Title: Drosophila melanogaster mRpL45 (Large ribosomal subunit protein mL45)

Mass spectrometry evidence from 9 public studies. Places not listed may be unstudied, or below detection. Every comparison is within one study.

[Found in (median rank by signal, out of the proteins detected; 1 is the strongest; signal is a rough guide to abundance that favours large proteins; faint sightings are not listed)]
flight muscle; no. 770 of 2200 (1 study)
embryo; no. 1000 of 1600 (1 study)
prepupa; no. 2300 of 6900 (1 study)
whole body; no. 2200 of 4900 (2 studies, 2000 to 2500)
larva; no. 2600 of 5000 (1 study)
head; no. 3000 of 5800 (2 studies, 2700 to 3400)
testis; no. 3900 of 5700 (1 study)

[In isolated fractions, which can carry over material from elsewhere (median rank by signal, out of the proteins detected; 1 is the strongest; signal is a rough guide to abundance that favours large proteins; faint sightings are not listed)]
L2-4 cells, final pellet; no. 800 of 3300 (1 study)
L2-4 cells, membranes; no. 1100 of 3900 (1 study)

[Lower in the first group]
P. entomophila infection (16 h) vs uninfected [dissected guts of adult female Drosophila melanogaster]: 2-fold (n=5)